**hpt-1, Histidine phosphotransferase-1, Neurospora crassa [V5IQ72]**

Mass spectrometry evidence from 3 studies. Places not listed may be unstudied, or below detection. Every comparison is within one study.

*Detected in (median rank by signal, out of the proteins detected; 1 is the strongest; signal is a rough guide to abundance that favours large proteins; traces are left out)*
  cultured cells — rank 810 of 3200 (2 studies, 650 to 960)
  mycelium — rank 1400 of 3600 (1 study)
  conidia — rank 1600 of 3600 (1 study)